Syngr4, Synaptogyrin, Rattus norvegicus [Q4KLY7]

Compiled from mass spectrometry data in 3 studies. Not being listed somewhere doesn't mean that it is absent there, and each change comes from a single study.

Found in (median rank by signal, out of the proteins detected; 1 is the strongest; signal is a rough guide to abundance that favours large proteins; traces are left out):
  spermatids | rank 680 of 4200 (1 study)
  spermatocytes | rank 970 of 4300 (1 study)
  Sertoli cells | rank 1300 of 4400 (1 study)
  testis | rank 1900 of 4400 (2 studies, 1700 to 2100)

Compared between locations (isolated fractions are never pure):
  Rattus norvegicus | testis vs kidney | quantified only in testis (n=4)